Macaca fascicularis RAB2A (Ras-related protein Rab-2A)

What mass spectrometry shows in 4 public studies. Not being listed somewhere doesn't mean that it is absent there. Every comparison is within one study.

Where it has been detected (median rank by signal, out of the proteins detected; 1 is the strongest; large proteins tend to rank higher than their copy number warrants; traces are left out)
- cerebral cortex	rank 300 of 5300 (1 study)
- sperm	rank 230 of 1500 (1 study)
- spinal cord	rank 550 of 5200 (1 study)
- liver	rank 680 of 4300 (1 study)

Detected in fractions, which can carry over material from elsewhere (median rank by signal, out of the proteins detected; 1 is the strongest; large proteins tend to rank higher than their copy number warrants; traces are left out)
- cerebral cortex, synaptosomes	rank 460 of 7900 (1 study)

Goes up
- sperm of adult cynomolgus macaques | cryopreservation without AFP III vs fresh | 1.8x (n=3)